**Plasma lipid changes in mice fed a 60% fat diet versus a 10% fat diet at 16 weeks**

From 5 weeks of age, male C57BL/6 mice were fed either a high-fat diet with 60% of calories from fat or a control diet with 10% fat, and plasma was collected at 16 weeks. Lipids were measured by reversed-phase LC-MS in positive ion mode. Long-term high-fat feeding in this strain causes obesity and insulin resistance and is used to model prediabetic neuropathy.

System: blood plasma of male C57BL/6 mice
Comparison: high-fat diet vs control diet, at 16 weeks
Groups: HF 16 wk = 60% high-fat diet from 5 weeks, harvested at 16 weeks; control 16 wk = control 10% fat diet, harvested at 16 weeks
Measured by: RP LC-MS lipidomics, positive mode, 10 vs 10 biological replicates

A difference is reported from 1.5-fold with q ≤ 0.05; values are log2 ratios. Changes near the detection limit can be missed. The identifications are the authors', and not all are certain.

Of 389 compounds compared, 80 were higher and 86 lower in “HF 16 wk” than in “control 16 wk”.

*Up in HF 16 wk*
name,log2 fold change,same direction in,q
TG 60:14,+3.6,10/10,6e-07
PC 44:1,+2.9,10/10,3e-06
TG 62:15,+2.6,10/10,5e-07
TG 64:16,+2.6,10/10,9e-06
TG 62:14,+2.4,10/10,9e-07
PC P-44:4,+2.3,10/10,3e-05
TG 58:12,+2.2,10/10,1e-06
TG 58:11,+2.1,10/10,5e-07
PC 36:1,+2.1,9/10,8e-06
PE 40:2,+2.0,10/10,5e-05
SM 38:4,+2.0,10/10,0.0001
TG 60:13,+2.0,10/10,2e-06
SM 38:1,+2.0,10/10,1e-08
SM 38:2,+1.9,10/10,7e-08
PE 42:5,+1.8,10/10,0.0003
DG 31:0,+1.8,10/10,0.0002
SM 36:2,+1.8,10/10,1e-07
TG 64:15,+1.8,10/10,2e-05
SM 43:1,+1.8,9/10,1e-05
PE 37:4,+1.8,10/10,8e-05
LPC 23:0,+1.7,9/10,0.0001
PC 42:10,+1.7,9/10,0.0005
PE P-34:0,+1.7,10/10,0.0003
TG 58:10,+1.7,10/10,6e-07
PE 44:4,+1.6,9/10,0.04
PC 46:4,+1.5,9/10,0.0008
TG 60:12,+1.5,10/10,3e-06
PC 37:5,+1.5,10/10,2e-05
SM 36:1,+1.4,10/10,7e-07
SM 39:1,+1.4,10/10,7e-10
PE 37:5,+1.4,9/10,0.009
SM 36:0,+1.4,10/10,7e-06
PC 28:0,+1.4,10/10,0.009
PC 42:4,+1.4,10/10,0.0002
SM 37:2,+1.4,10/10,7e-05
SM 39:0,+1.3,10/10,5e-06
SM 40:4,+1.3,10/10,0.0008
SM 40:0,+1.3,10/10,4e-09
TG 56:10,+1.3,10/10,0.0003
PC 39:6,+1.2,10/10,2e-06
DG 44:2,+1.2,9/10,0.01
SM 35:2,+1.2,10/10,0.0002
PE P-36:5,+1.2,9/10,0.001
SM 40:1,+1.2,10/10,2e-09
SM 42:4,+1.1,10/10,6e-05
SM 37:1,+1.1,10/10,0.0001
SM 38:0,+1.1,9/10,0.002
SM 40:2,+1.1,10/10,6e-08
TG 60:11,+1.1,10/10,0.0001
SM 34:2,+1.0,10/10,5e-06
TG 62:13,+1.0,10/10,0.0002
TG 58:8,+1.0,9/10,0.001
DG 32:0,+1.0,10/10,0.0005
SM 41:1,+1.0,10/10,2e-06
CE 20:4,+0.9,10/10,1e-05
SM 41:4,+0.8,10/10,0.0004
PE P-38:3,+0.8,10/10,1e-06
DG 42:10,+0.8,10/10,0.01
SM 33:1,+0.8,10/10,6e-06
PC 40:6,+0.8,10/10,3e-05
LPC 18:0,+0.8,10/10,4e-06
SM 34:1,+0.8,10/10,2e-06
SM 32:1,+0.8,10/10,0.0004
LPE 18:0,+0.8,10/10,3e-05
PE P-40:5,+0.8,9/10,0.0001
PE 33:1,+0.7,10/10,0.03
DG 40:1,+0.7,10/10,0.008
SM 32:2,+0.7,10/10,0.004
SM 33:2,+0.7,10/10,0.02
CE 22:6,+0.7,10/10,0.0006
TG 60:10,+0.7,10/10,0.004
PE 36:2,+0.7,9/10,0.005
PE P-42:6,+0.7,10/10,0.0007
PC 42:9,+0.6,10/10,0.0008
PE P-40:4,+0.6,10/10,0.002
TG 56:9,+0.6,10/10,0.002
CE 18:2,+0.6,10/10,0.0002
PE 39:6,+0.6,10/10,0.01
TG 58:9,+0.6,10/10,0.002
CE 16:0,+0.6,10/10,0.003

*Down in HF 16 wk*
compound,log2 fold change,same direction in,q
TG 48:2,-3.1,10/10,7e-10
TG 56:3,-2.4,10/10,2e-07
TG 58:3,-2.3,9/10,8e-06
TG 49:2,-2.3,10/10,6e-07
TG 50:3,-2.3,10/10,1e-10
TG 48:1,-2.3,10/10,8e-08
TG 46:2,-2.2,10/10,4e-06
TG 55:3,-2.1,10/10,0.0001
TG 46:1,-2.1,10/10,4e-06
TG 49:3,-2.1,10/10,1e-05
TG 56:2,-1.9,9/10,5e-05
DG 34:3,-1.9,10/10,2e-06
TG 50:4,-1.9,10/10,6e-08
TG 50:2,-1.9,10/10,3e-09
TG 50:1,-1.9,10/10,2e-06
TG 54:3,-1.8,10/10,6e-08
CE 16:1,-1.8,10/10,1e-08
TG 62:8,-1.8,10/10,0.0003
LPC 16:1,-1.7,10/10,3e-11
TG 56:4,-1.7,10/10,3e-07
DG 36:2,-1.6,10/10,1e-06
TG 58:4,-1.6,9/10,6e-05
TG 54:2,-1.6,10/10,4e-06
TG 51:1,-1.6,9/10,0.0004
PC 32:1,-1.6,10/10,0.0002
DG 35:2,-1.6,10/10,0.0008
TG 53:3,-1.6,10/10,3e-05
DG 40:2,-1.5,9/10,0.008
TG 51:2,-1.5,10/10,8e-06
PE P-32:1,-1.4,10/10,0.004
TG 60:7,-1.4,10/10,8e-06
TG 60:8,-1.4,10/10,5e-07
TG 49:1,-1.4,8/10,0.003
DG 38:4,-1.4,10/10,0.0001
TG 48:0,-1.3,9/10,0.007
TG 58:5,-1.3,10/10,9e-06
PE 38:7,-1.3,9/10,0.007
TG 56:1,-1.3,9/10,0.03
LPC P-20:0,-1.3,10/10,7e-07
PE 34:1,-1.3,9/10,0.02
TG 58:6,-1.2,10/10,2e-07
DG 34:2,-1.2,10/10,2e-05
DG 38:1,-1.2,9/10,0.006
DG 38:3,-1.2,9/10,0.0007
TG 52:1,-1.1,8/10,0.0005
MG 18:1,-1.1,9/10,0.001
TG 48:3,-1.1,10/10,6e-05
TG 53:2,-1.1,9/10,0.0003
TG 50:5,-1.1,10/10,0.0004
LPC 17:1,-1.1,10/10,3e-06
TG 58:1,-1.0,8/10,0.02
LPC 18:1,-1.0,10/10,1e-08
PE 35:1,-1.0,8/10,0.03
TG 55:2,-1.0,8/10,0.04
PE 36:5,-1.0,9/10,0.003
LPE 16:1,-1.0,9/10,0.005
TG 56:5,-1.0,10/10,1e-05
SM with a 21:0 acyl chain,-0.9,10/10,1e-05
DG 40:7,-0.9,10/10,0.003
TG 51:4,-0.9,9/10,0.008
DG 36:3,-0.9,9/10,0.004
LPC 18:3,-0.9,10/10,8e-06
CE 22:4,-0.9,10/10,0.001
TG 50:0,-0.9,8/10,0.05
TG 58:7,-0.9,10/10,3e-06
DG 35:1,-0.8,9/10,0.03
DG 41:1,-0.8,9/10,0.03
TG 53:1,-0.8,8/10,0.04
TG 51:3,-0.8,10/10,0.0004
LPC 20:1,-0.8,10/10,0.0002
DG 38:5,-0.8,9/10,0.006
PC 32:2,-0.8,10/10,6e-05
PC 44:12,-0.7,10/10,0.003
DG 36:1,-0.7,9/10,0.009
PC 42:7,-0.7,10/10,9e-06
PC 36:7,-0.7,10/10,0.0002
DG 35:3,-0.7,9/10,0.02
PC 34:2,-0.7,10/10,6e-05
TG 54:4,-0.7,9/10,0.001
LPE 20:5,-0.7,9/10,0.009
TG 46:3,-0.7,8/10,0.05
LPC 14:0,-0.6,10/10,0.0009
LPC 22:5,-0.6,10/10,0.003
LPE 22:1,-0.6,10/10,0.03
PC 44:5,-0.6,9/10,0.04
PC 34:5,-0.6,10/10,0.005

On the high-fat diet, shorter, more saturated triglycerides (TG 48:2, TG 50:3, TG 46:2) fall, and so do palmitoleate-bearing species such as CE 16:1, LPC 16:1 and PC 32:1. This is consistent with reduced de novo lipogenesis when dietary carbohydrate is replaced by fat. Very unsaturated long-chain triglycerides and several sphingomyelins rise.